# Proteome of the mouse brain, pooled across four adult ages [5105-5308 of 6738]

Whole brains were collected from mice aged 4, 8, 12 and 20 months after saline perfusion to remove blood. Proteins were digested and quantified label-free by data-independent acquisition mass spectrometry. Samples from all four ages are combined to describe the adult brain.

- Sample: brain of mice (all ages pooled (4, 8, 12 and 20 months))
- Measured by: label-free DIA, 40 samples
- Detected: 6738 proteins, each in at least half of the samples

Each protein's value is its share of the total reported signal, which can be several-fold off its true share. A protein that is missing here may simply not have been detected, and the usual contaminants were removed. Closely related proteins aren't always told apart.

| gene | protein name | abundance (ppm) |
| --- | --- | --- |
| Ppp3cc | Serine/threonine-protein phosphatase 2B catalytic subunit gamma isoform | 6.3 |
| Scgn | Secretagogin | 6.3 |
| Stim2 | Stromal interaction molecule 2 | 6.3 |
| Map3k4 | Mitogen-activated protein kinase kinase kinase 4 | 6.3 |
| Ppcs | Phosphopantothenate--cysteine ligase | 6.3 |
| Fars2 | Phenylalanine--tRNA ligase, mitochondrial | 6.3 |
| Spag1 | Sperm-associated antigen 1 | 6.2 |
| Galnt2 | Polypeptide N-acetylgalactosaminyltransferase 2 | 6.2 |
| Lingo3 | Leucine-rich repeat and immunoglobulin-like domain-containing nogo receptor-interacting protein 3 | 6.2 |
| Aar2 | Protein AAR2 homolog | 6.2 |
| Rbm22 | Pre-mRNA-splicing factor RBM22 | 6.2 |
| Gng11 | Guanine nucleotide-binding protein G(I)/G(S)/G(O) subunit gamma-11 | 6.2 |
| Tmsb10 | Thymosin beta-10 | 6.2 |
| Pelp1 | Proline-, glutamic acid- and leucine-rich protein 1 | 6.2 |
| Rbbp5 | Retinoblastoma-binding protein 5 | 6.2 |
| Usp12 | Ubiquitin carboxyl-terminal hydrolase 12 | 6.2 |
| Prcc | Papillary Renal Cell carcinoma (Translocation-associated) | 6.2 |
| Cdc37l1 | Hsp90 co-chaperone Cdc37-like 1 | 6.2 |
| Arhgap10 | Rho GTPase-activating protein 10 | 6.2 |
| Rab28 | Ras-related protein Rab-28 | 6.2 |
| Wdr45b | WD repeat domain phosphoinositide-interacting protein 3 | 6.2 |
| Fv1 | Friend virus susceptibility protein 1 | 6.2 |
| Rab3d | Ras-related protein Rab-3D | 6.2 |
| Pyurf | Protein preY, mitochondrial | 6.2 |
| Cybc1 | Cytochrome b-245 chaperone 1 | 6.2 |
| Chchd1 | Small ribosomal subunit protein mS37 | 6.2 |
| Dnajc27 | DnaJ homolog subfamily C member 27 | 6.1 |
| Slc24a4 | Sodium/potassium/calcium exchanger 4 | 6.1 |
| Eif1a | Eukaryotic translation initiation factor 1A | 6.1 |
| Washc3 | WASH complex subunit 3 | 6.1 |
| Lyst | Lysosomal-trafficking regulator | 6.1 |
| Tmem214 | Transmembrane protein 214 | 6.1 |
| Cdk11b | Cyclin-dependent kinase 11B | 6.1 |
| Pkn1 | Serine/threonine-protein kinase N1 | 6.1 |
| Agbl4 | Cytosolic carboxypeptidase 6 | 6.1 |
| Nxn | Nucleoredoxin | 6.1 |
| Ctu2 | Cytoplasmic tRNA 2-thiolation protein 2 | 6.1 |
| Tmem240 | Transmembrane protein 240 | 6.1 |
| Ergic3 | Endoplasmic reticulum-Golgi intermediate compartment protein 3 | 6.1 |
| Smg9 | Nonsense-mediated mRNA decay factor SMG9 | 6 |
| Aass | Alpha-aminoadipic semialdehyde synthase, mitochondrial | 6 |
| Tbc1d22b | TBC1 domain family, member 22B | 6 |
| Ip6k1 | Inositol hexakisphosphate kinase 1 | 6 |
| Pbx1 | Pre-B-cell leukemia transcription factor 1 | 6 |
| Ints3 | Integrator complex subunit 3 | 6 |
| Plp2 | Proteolipid protein 2 | 6 |
| Atxn7l3b | Ataxin-7-like protein 3B | 6 |
| Lrrk2 | Leucine-rich repeat serine/threonine-protein kinase 2 | 6 |
| H2-K1 | H-2 class I histocompatibility antigen, K-B alpha chain | 6 |
| Mtcl1 | Microtubule cross-linking factor 1 | 6 |
| Upf3b | UPF3 regulator of nonsense transcripts homolog B (yeast) | 6 |
| Gabpa | GA-binding protein alpha chain | 6 |
| Dym | Dymeclin | 6 |
| Renbp | N-acylglucosamine 2-epimerase | 6 |
| Uhrf1bp1 | UHRF1 (ICBP90)-binding protein 1 | 6 |
| Rab3ip | Rab-3A-interacting protein | 6 |
| Pcdhgc3 | Protocadherin gamma C3 | 5.9 |
| Arb2a | Cotranscriptional regulator ARB2A | 5.9 |
| Yrdc | Threonylcarbamoyl-AMP synthase | 5.9 |
| Pcif1 | mRNA (2'-O-methyladenosine-N(6)-)-methyltransferase | 5.9 |
| Aldh1a7 | Aldehyde dehydrogenase, cytosolic 1 | 5.9 |
| Cdk8 | Cyclin-dependent kinase 8 | 5.9 |
| Ogfrl1 | Opioid growth factor receptor-like protein 1 | 5.9 |
| Dennd5a | DENN domain-containing protein 5A | 5.9 |
| Akap9 | A-kinase anchor protein 9 | 5.9 |
| Tmem245 | Transmembrane protein 245 | 5.9 |
| Znf598 | E3 ubiquitin-protein ligase ZNF598 | 5.9 |
| Cyp20a1 | Cytochrome P450 20A1 | 5.9 |
| Pnkp | Bifunctional polynucleotide phosphatase/kinase | 5.9 |
| Bltp1 | Bridge-like lipid transfer protein family member 1 | 5.9 |
| Rnf181 | E3 ubiquitin-protein ligase RNF181 | 5.9 |
| Rell1 | RELT-like protein 1 | 5.9 |
| Atg13 | Autophagy-related protein 13 | 5.9 |
| Csl | Citrate synthase | 5.9 |
| Crybb1 | Beta-crystallin B1 | 5.9 |
| Galt | Galactose-1-phosphate uridylyltransferase | 5.9 |
| Urgcp | Up-regulator of cell proliferation | 5.9 |
| Cog5 | Conserved oligomeric Golgi complex subunit 5 | 5.9 |
| Cbfb | Core-binding factor subunit beta | 5.8 |
| Adprm | Manganese-dependent ADP-ribose/CDP-alcohol diphosphatase | 5.8 |
| Mtss1 | Protein MTSS 1 | 5.8 |
| Phlpp1 | PH domain leucine-rich repeat-containing protein phosphatase 1 | 5.8 |
| Gpsm2 | G-protein-signaling modulator 2 | 5.8 |
| Timm21 | Mitochondrial import inner membrane translocase subunit Tim21 | 5.8 |
| Snx9 | Sorting nexin-9 | 5.8 |
| Lrch1 | Leucine-rich repeat and calponin homology domain-containing protein 1 | 5.8 |
| Tmem41a | Transmembrane protein 41A | 5.8 |
| Esam | Endothelial cell-selective adhesion molecule | 5.8 |
| Txnl4a | Thioredoxin-like protein 4A | 5.8 |
| Sez6 | Seizure protein 6 | 5.8 |
| Smpd4 | Sphingomyelin phosphodiesterase 4 | 5.8 |
| Ttbk2 | Tau-tubulin kinase 2 | 5.8 |
| Mbd3 | Methyl-CpG-binding domain protein 3 | 5.8 |
| Tha1 | L-threonine aldolase | 5.8 |
| Cpeb4 | Cytoplasmic polyadenylation element-binding protein 4 | 5.8 |
| Mettl3 | N(6)-adenosine-methyltransferase catalytic subunit METTL3 | 5.8 |
| Fam210b | Protein FAM210B, mitochondrial | 5.8 |
| Rasgef1a | RasGEF domain family, member 1A | 5.8 |
| Cerk | Ceramide kinase | 5.8 |
| Mcf2l | Guanine nucleotide exchange factor DBS | 5.8 |
| Nup88 | Nuclear pore complex protein Nup88 | 5.8 |
| Hook1 | Protein Hook homolog 1 | 5.7 |
| Ly6a | Lymphocyte antigen 6A-2/6E-1 | 5.7 |
| Brap | BRCA1-associated protein | 5.7 |
| Ppp1r17 | Protein phosphatase 1 regulatory subunit 17 | 5.7 |
| Tcaf1 | TRPM8 channel-associated factor 1 | 5.7 |
| Sntb1 | Beta-1-syntrophin | 5.7 |
| Ptpdc1 | Protein tyrosine phosphatase domain-containing protein 1 | 5.7 |
| Nprl3 | GATOR1 complex protein NPRL3 | 5.7 |
| Mfap1a/Mfap1b | Microfibrillar-associated protein 1A | 5.7 |
| Ndufaf5 | Arginine-hydroxylase NDUFAF5, mitochondrial | 5.7 |
| Smad4 | Mothers against decapentaplegic homolog 4 | 5.7 |
| Sema4f | Semaphorin-4F | 5.7 |
| Nmnat3 | Nicotinamide/nicotinic acid mononucleotide adenylyltransferase 3 | 5.7 |
| Prmt7 | Protein arginine N-methyltransferase 7 | 5.7 |
| Pogz | Pogo transposable element with ZNF domain | 5.7 |
| Cyp4x1 | Cytochrome P450 4X1 | 5.7 |
| Jph4 | Junctophilin-4 | 5.7 |
| Aif1l | Allograft inflammatory factor 1-like | 5.7 |
| Cdk16 | Cyclin-dependent kinase 16 | 5.7 |
| Bok | Bcl-2-related ovarian killer protein | 5.7 |
| Rufy2 | RUN and FYVE domain-containing protein 2 | 5.7 |
| Sbf2 | Myotubularin-related protein 13 | 5.7 |
| Mapk8ip1 | C-Jun-amino-terminal kinase-interacting protein 1 | 5.7 |
| Xylb | Xylulose kinase | 5.7 |
| Ythdc2 | 3'-5' RNA helicase YTHDC2 | 5.7 |
| Rgs9 | Regulator of G-protein signaling 9 | 5.7 |
| Pcsk1 | Neuroendocrine convertase 1 | 5.7 |
| Slc38a2 | Sodium-coupled neutral amino acid symporter 2 | 5.7 |
| Bloc1s1 | Biogenesis of lysosome-related organelles complex 1 subunit 1 | 5.7 |
| Ccdc85b | Coiled-coil domain-containing protein 85B | 5.6 |
| Wdr6 | tRNA (34-2'-O)-methyltransferase regulator WDR6 | 5.6 |
| Wdr18 | WD repeat-containing protein 18 | 5.6 |
| Lipe | Hormone-sensitive lipase | 5.6 |
| Ptbp3 | Polypyrimidine tract-binding protein 3 | 5.6 |
| Plekho2 | Pleckstrin homology domain-containing family O member 2 | 5.6 |
| Iws1 | Protein IWS1 homolog | 5.6 |
| Dhps | Deoxyhypusine synthase | 5.6 |
| Rsl1d1 | Ribosomal L1 domain-containing protein 1 | 5.6 |
| Mapk14 | Mitogen-activated protein kinase 14 | 5.6 |
| Stom | Stomatin | 5.6 |
| Creld2 | Protein disulfide isomerase Creld2 | 5.6 |
| Jakmip3 | Janus kinase and microtubule-interacting protein 3 | 5.6 |
| Speg | Striated muscle-specific serine/threonine-protein kinase | 5.6 |
| Selenos | Selenoprotein S | 5.6 |
| Itgb5 | Integrin beta-5 | 5.6 |
| Nop16 | Nucleolar protein 16 | 5.6 |
| Dhx57 | Putative ATP-dependent RNA helicase DHX57 | 5.6 |
| Bnip3 | BCL2/adenovirus E1B 19 kDa protein-interacting protein 3 | 5.6 |
| Dcaf11 | DDB1- and CUL4-associated factor 11 | 5.6 |
| Selenow | Selenoprotein W | 5.6 |
| Cyhr1 | Cysteine and histidine-rich protein 1 | 5.6 |
| Samd4a | Protein Smaug homolog 1 | 5.6 |
| Ttc5 | Tetratricopeptide repeat protein 5 | 5.6 |
| Clgn | Calmegin | 5.6 |
| Tbc1d4 | TBC1 domain family member 4 | 5.6 |
| Akap1 | A-kinase anchor protein 1, mitochondrial | 5.5 |
| Itgb2 | Integrin beta-2 | 5.5 |
| Cdh20 | Cadherin-20 | 5.5 |
| Cep41 | Centrosomal protein of 41 kDa | 5.5 |
| Mylk | Myosin light chain kinase, smooth muscle | 5.5 |
| Gna12 | Guanine nucleotide-binding protein subunit alpha-12 | 5.5 |
| Pcid2 | PCI domain-containing protein 2 | 5.5 |
| Galns | N-acetylgalactosamine-6-sulfatase | 5.5 |
| Plekhb2 | Pleckstrin homology domain-containing family B member 2 | 5.5 |
| Rabep2 | Rab GTPase-binding effector protein 2 | 5.5 |
| Mrps12 | Small ribosomal subunit protein uS12m | 5.5 |
| Ephb1 | Ephrin type-B receptor 1 | 5.5 |
| Fam8a1 | Family with sequence similarity 8, member A1 | 5.5 |
| Naa20 | N-alpha-acetyltransferase 20 | 5.5 |
| Pik3ca | Phosphatidylinositol 4,5-bisphosphate 3-kinase catalytic subunit alpha isoform | 5.5 |
| Vps37b | Vacuolar protein sorting-associated protein 37B | 5.5 |
| Armcx2 | Armadillo repeat-containing X-linked protein 2 | 5.5 |
| Vrk1 | Serine/threonine-protein kinase VRK1 | 5.5 |
| Wdfy2 | WD repeat and FYVE domain-containing protein 2 | 5.5 |
| Lzts1 | Leucine zipper putative tumor suppressor 1 | 5.5 |
| Pex3 | Peroxisomal biogenesis factor 3 | 5.5 |
| Dcaf6 | DDB1- and CUL4-associated factor 6 | 5.5 |
| Psme3ip1 | PSME3-interacting protein | 5.5 |
| Smn1 | Survival motor neuron protein | 5.5 |
| Ppp1r16b | Protein phosphatase 1 regulatory inhibitor subunit 16B | 5.5 |
| Insr | Insulin receptor | 5.4 |
| Ptpn4 | Tyrosine-protein phosphatase non-receptor type 4 | 5.4 |
| Chd2 | Chromodomain-helicase-DNA-binding protein 2 | 5.4 |
| Tcf4 | Transcription factor 4 | 5.4 |
| Hecw1 | E3 ubiquitin-protein ligase HECW1 | 5.4 |
| Ssbp2 | Single-stranded DNA-binding protein 2 | 5.4 |
| Ppil3 | Peptidyl-prolyl cis-trans isomerase-like 3 | 5.4 |
| Tmppe | Transmembrane protein with metallophosphoesterase domain | 5.4 |
| Prex2 | Phosphatidylinositol 3,4,5-trisphosphate-dependent Rac exchanger 2 protein | 5.4 |
| Zdhhc20 | Palmitoyltransferase ZDHHC20 | 5.4 |
| Abcc8 | ATP-binding cassette, sub-family C (CFTR/MRP), member 8 | 5.4 |
| Txndc15 | Thioredoxin domain-containing protein 15 | 5.4 |
| Otud7a | OTU domain-containing protein 7A | 5.4 |
| Mul1 | Mitochondrial ubiquitin ligase activator of NFKB 1 | 5.4 |
| Mical1 | [F-actin]-monooxygenase MICAL1 | 5.4 |
| Stac2 | SH3 and cysteine-rich domain-containing protein 2 | 5.4 |
| Raf1 | RAF proto-oncogene serine/threonine-protein kinase | 5.4 |
| Ptk7 | Inactive tyrosine-protein kinase 7 | 5.4 |
| Ctdp1 | RNA polymerase II subunit A C-terminal domain phosphatase | 5.4 |
| Capn7 | Calpain-7 | 5.4 |
| Ppp4r2 | Serine/threonine-protein phosphatase 4 regulatory subunit 2 | 5.4 |
| Dennd10 | DENN domain-containing protein 10 | 5.4 |
| Tspan13 | Tetraspanin-13 | 5.4 |